**Uqcrh – Cytochrome b-c1 complex subunit 6, mitochondrial in Mus musculus (entries 1 to 203 of 407)**

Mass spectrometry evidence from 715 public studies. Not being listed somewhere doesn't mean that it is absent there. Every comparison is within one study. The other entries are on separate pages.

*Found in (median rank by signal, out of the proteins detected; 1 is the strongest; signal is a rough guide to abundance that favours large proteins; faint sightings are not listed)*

brain endothelial cells | #89 of 4900 (4 studies, 53 to 180)
intestinal epithelial cells | #170 of 7300 (1 study)
hepatocytes | #150 of 3900 (5 studies, 16 to 3400)
right ventricle | #170 of 4800 (4 studies, 69 to 240)
Purkinje cells | #160 of 2600 (1 study)
hypothalamus | #230 of 5000 (8 studies, middle half 190 to 330)
skeletal muscle | #200 of 3300 (13 studies, middle half 160 to 700)
small intestine | #300 of 6900 (1 study)
left ventricle | #250 of 4700 (6 studies, 73 to 750)
intestinal crypts | #230 of 3800 (2 studies, 200 to 250)
heart | #220 of 3400 (38 studies, middle half 110 to 320)
cultured hippocampal neurons | #260 of 4400 (1 study)
cardiac outflow tract | #320 of 6200 (1 study)
liver-recruited macrophages | #280 of 4600 (1 study)
diaphragm | #330 of 6100 (1 study)
pelvis | #370 of 6100 (1 study)
femur | #380 of 6200 (1 study)
stomach | #430 of 8000 (2 studies, 280 to 580)
spinal cord | #290 of 3500 (3 studies, 160 to 710)
forearm bone | #410 of 6400 (1 study)
pancreatic cancer cells | #450 of 7100 (1 study)
cardiomyocytes | #320 of 3400 (4 studies, 54 to 1100)
sperm | #370 of 4200 (3 studies, 150 to 1000)
striatum | #380 of 4600 (8 studies, middle half 300 to 2100)
extensor digitorum longus muscle | #340 of 3400 (2 studies, 290 to 380)
kidney cortex | #240 of 1700 (1 study)
Renca cells | #190 of 920 (1 study)
motor cortex | #290 of 2100 (1 study)
quadriceps muscle | #360 of 3100 (3 studies, 100 to 370)
circle of Willis | #410 of 4000 (1 study)
soleus muscle | #400 of 3500 (8 studies, middle half 130 to 540)
brown adipose tissue | #420 of 3800 (12 studies, middle half 100 to 830)
triceps brachii muscle | #310 of 2000 (1 study)
intestine | #550 of 6000 (4 studies, 180 to 1300)
dentate gyrus | #440 of 3800 (2 studies, 250 to 630)
colon epithelium (Mus musculus with Citrobacter rodentium) | #600 of 6300 (1 study)
fetal liver HSPCs | #470 of 3800 (1 study)
gonadal white adipocytes | #660 of 7600 (1 study)
heart left ventricle | #390 of 2500 (8 studies, middle half 170 to 980)
hippocampus | #510 of 4100 (41 studies, middle half 340 to 980)
kidney glomerulus | #750 of 8800 (1 study)
cerebellum | #440 of 3000 (9 studies, middle half 350 to 1300)
glomerulus | #570 of 5100 (4 studies, 210 to 3200)
right atrium | #590 of 5500 (2 studies, 390 to 800)
cecum | #520 of 4200 (1 study)
kidney tubules | #620 of 6100 (2 studies, 560 to 690)
cortico-hippocampal neurons | #500 of 3800 (1 study)
medial forebrain bundle | #310 of 1500 (1 study)
gastrocnemius muscle | #420 of 2700 (7 studies, 81 to 900)
ventral mesencephalon | #320 of 1500 (1 study)
spleen | #740 of 7500 (7 studies, 390 to 1900)
caudate putamen | #330 of 1500 (1 study)
peritoneal macrophages | #720 of 6800 (1 study)
small cell lung cancer cells | #660 of 5700 (1 study)
skeletal muscle fibers | #310 of 1200 (2 studies, 280 to 330)
intestinal smooth muscle | #270 of 960 (1 study)
tibialis anterior muscle | #390 of 1900 (4 studies, 130 to 700)
pancreatic epithelial cells | #650 of 5400 (1 study)
brain | #590 of 4400 (39 studies, middle half 320 to 1200)
primary myoblasts | #640 of 5000 (2 studies, 540 to 740)
kidney | #620 of 4600 (27 studies, middle half 290 to 1100)
GT1-7 cells | #560 of 3700 (1 study)
LSK hematopoietic stem and progenitor cells | #360 of 1500 (1 study)
feces | #290 of 990 (1 study)
C2C12 myotubes | #590 of 3800 (3 studies, 330 to 800)
J774A.1 cells (Mus musculus with Mycobacterium smegmatis) | #200 of 430 (1 study)
left atrium | #710 of 5300 (2 studies, 360 to 1100)
forepaw | #420 of 1800 (1 study)
muscle | #600 of 3500 (2 studies, 420 to 780)
KP-1 cells | #610 of 3600 (1 study)
KPK cells | #620 of 3700 (1 study)
round spermatids | #800 of 6100 (2 studies, 300 to 1300)
olfactory bulb | #580 of 3200 (2 studies, 180 to 990)
ileum (Mus musculus with Schistosoma mansoni) | #340 of 1100 (1 study)
thymus | #920 of 7800 (3 studies, 700 to 3500)
MC3T3 cells | #230 of 480 (1 study)
oocytes | #550 of 2700 (4 studies, 200 to 2700)
sublingual gland | #660 of 3900 (1 study)
thalamus | #770 of 5200 (2 studies, 300 to 1200)
mast cells | #890 of 6600 (1 study)
nucleus accumbens | #450 of 1700 (2 studies, 310 to 600)
calvaria | #750 of 4600 (1 study)
renal proximal tubule cells | #510 of 2000 (1 study)
mIMCD-3 cells | #800 of 5100 (2 studies, 780 to 830)
intestinal organoids | #790 of 4600 (3 studies, 510 to 1200)
kidney medullary cells | #760 of 4200 (1 study)
Y1 cells | #680 of 3400 (1 study)
colon | #770 of 3900 (9 studies, middle half 610 to 1800)
activated splenocytes | #880 of 5000 (1 study)
jejunum | #910 of 5400 (3 studies, 520 to 3600)
corpus callosum | #890 of 5100 (2 studies, 210 to 1600)
liver | #860 of 4800 (80 studies, middle half 430 to 1500)
immortalized bone marrow-derived macrophages | #830 of 4400 (5 studies, 470 to 2700)
cortex | #740 of 3400 (4 studies, 110 to 1100)
pancreatic islets | #970 of 5700 (6 studies, 770 to 4900)
splenic red pulp macrophages | #1000 of 6400 (1 study)
adipose tissue | #1100 of 6500 (1 study)
cerebral microvessels | #630 of 2300 (1 study)
pancreatic beta cells | #690 of 2700 (2 studies, 160 to 1200)
cecal submucosal edema | #610 of 2100 (1 study)
submandibular gland | #850 of 3900 (1 study)
peritoneal exudate cells | #950 of 4700 (1 study)
peritoneal mast cells | #950 of 4700 (1 study)
skin | #1000 of 5400 (2 studies, 820 to 1200)
marginal zone B cells | #990 of 4900 (1 study)
lung | #1100 of 5700 (14 studies, middle half 780 to 2300)
splenic marginal zone B cells | #990 of 4900 (1 study)
cortical GFP-negative cells | #970 of 4700 (1 study)
rectus femoris muscle | #740 of 2700 (1 study)
spermatocytes | #1200 of 7000 (1 study)
full-grown oocytes | #670 of 2200 (1 study)
subcutaneous white adipose tissue | #1200 of 6900 (2 studies, 940 to 1400)
RAW264.7 cells | #1000 of 4900 (5 studies, 680 to 2500)
Th2 cells | #1200 of 7200 (1 study)
heart infarct border zone | #790 of 2900 (1 study)
proximal colon | #1100 of 5900 (1 study)
prefrontal cortex | #1000 of 5100 (3 studies, 610 to 2400)
bone marrow neutrophils | #900 of 3700 (2 studies, 630 to 1200)
pluripotent stem cells | #1200 of 7000 (1 study)
intestinal villus | #480 of 1000 (1 study)
gonadal white adipose tissue | #490 of 1000 (1 study)
hematopoietic progenitor cells | #1300 of 6600 (1 study)
ileum | #940 of 3600 (2 studies, 330 to 1500)
somites | #1400 of 7500 (1 study)
mixed forebrain culture | #910 of 3300 (1 study)
naive CD4+ T cells | #870 of 3100 (1 study)
spleen T cells | #910 of 3300 (1 study)
ventral tegmental area | #920 of 3200 (1 study)
osteoclasts | #950 of 3400 (1 study)
cerebral cortex | #1100 of 4800 (14 studies, middle half 490 to 1400)
colon epithelial cells | #1100 of 4700 (5 studies, 200 to 2200)
MIN6 cells | #1200 of 5600 (2 studies, 750 to 1700)
preCFU-E bone marrow progenitors | #1100 of 4400 (1 study)
MutuDC cells | #1300 of 6400 (1 study)
epididymal white adipose tissue | #1200 of 4800 (5 studies, 260 to 1900)
blood progenitor cells | #1600 of 8300 (1 study)
retina | #940 of 3000 (9 studies, middle half 540 to 1100)
posterior presomitic mesoderm | #1500 of 7400 (1 study)
flexor digitorum brevis muscle | #710 of 1700 (1 study)
distal colon | #1400 of 6000 (1 study)
dorsal root ganglion | #1600 of 7900 (3 studies, 1300 to 1800)
astrocytes | #1500 of 6800 (2 studies, 1300 to 1600)
intestinal crypt (Paneth cell-enriched) | #560 of 1000 (1 study)
anterior presomitic mesoderm | #1500 of 7500 (1 study)
prostate | #980 of 3100 (2 studies, 850 to 1100)
pancreas | #1500 of 7000 (3 studies, 1100 to 2600)
AML cells | #1400 of 5600 (1 study)
Hoxb8 progenitor cells | #1300 of 4800 (1 study)
ovary | #1500 of 6900 (2 studies, 1400 to 1700)
blood basophils | #1100 of 3700 (1 study)
3T3-L1 adipocytes | #890 of 2200 (1 study)
microglia | #1500 of 6100 (8 studies, middle half 690 to 2400)
embryonic cerebral cortex | #1500 of 6200 (2 studies, 890 to 2100)
MH22a cells | #1500 of 6300 (1 study)
hepatoma cells | #1800 of 8600 (1 study)
BV-2 cells | #1500 of 6000 (5 studies, 530 to 1900)
NSC-34 cells | #1600 of 6300 (1 study)
gastric epithelial cells | #1300 of 4400 (1 study)
Hoxb8-derived macrophages | #1400 of 5100 (2 studies, 630 to 2200)
preMegE bone marrow progenitors | #1300 of 4200 (1 study)
cortical cultures | #1300 of 4200 (1 study)
bone marrow monocytes | #1300 of 4100 (1 study)
cortical cultures (Mus musculus with Human alphaherpesvirus 1) | #1300 of 4100 (1 study)
Ba/F3 cells | #1300 of 4300 (2 studies, 1000 to 1700)
AML12 cells | #1300 of 4100 (3 studies, 1300 to 4900)
Neuro-2a cells | #1500 of 5500 (2 studies, 960 to 2100)
testis | #1500 of 5100 (8 studies, middle half 860 to 2200)
reprogrammed hepatocytes | #1300 of 3800 (1 study)
macrophages | #1600 of 5500 (2 studies, 1100 to 2000)
aortic root | #1100 of 2400 (1 study)
iKras PDAC cells | #1500 of 5100 (1 study)
pre-B cells | #1200 of 3100 (1 study)
Hoxb8-derived neutrophils | #1400 of 3900 (1 study)
skin fibroblasts | #1600 of 5400 (1 study)
neural stem cells | #1400 of 4000 (3 studies, 660 to 5900)
bone marrow pro/pre-B cells | #1400 of 4200 (1 study)
fibroblasts | #1800 of 6400 (2 studies, 1000 to 2600)
J774A.1 cells | #1300 of 3200 (2 studies, 140 to 2400)
embryonic stem cells | #1600 of 4900 (21 studies, middle half 1100 to 2300)
CD8+ T cells | #1900 of 6900 (8 studies, middle half 1200 to 2800)
cecal contents (microbial community with Mus musculus) | #980 of 1800 (1 study)
muscle stem cells | #1800 of 5900 (2 studies, 1200 to 2300)
N9 microglia | #1900 of 6300 (1 study)
2-cell embryo | #1100 of 2200 (1 study)
embryonic fibroblasts | #1900 of 6400 (23 studies, middle half 1200 to 3200)
hippocampal CA pyramidal cell layer | #1500 of 3800 (1 study)
pulmonary artery smooth muscle cells | #1100 of 2200 (1 study)
small intestine epithelium | #1600 of 4200 (2 studies, 260 to 2900)
IMG microglial cells | #2200 of 8100 (1 study)
aorta | #1600 of 4000 (4 studies, 590 to 2300)
Hepa 1-6 cells | #2000 of 6100 (2 studies, 240 to 3700)
RIL-175 cells | #1100 of 1900 (1 study)
liver sinusoidal endothelial cells | #2100 of 6500 (1 study)
bone marrow | #1300 of 2600 (3 studies, 200 to 1400)
reticulocytes | #1200 of 2000 (1 study)
1-cell embryo | #1300 of 2500 (1 study)
NIH-3T3 cells | #1900 of 5300 (6 studies, 1300 to 3700)
B cells | #2000 of 6000 (3 studies, 1300 to 5100)
calvarial osteoblasts | #1800 of 4800 (1 study)
lens | #1500 of 3200 (1 study)
neural retina | #2100 of 6200 (2 studies, 980 to 3200)
CD4+ T cells | #2200 of 6600 (8 studies, middle half 1500 to 3100)
bEnd.3 cells | #2000 of 5300 (2 studies, 1100 to 2800)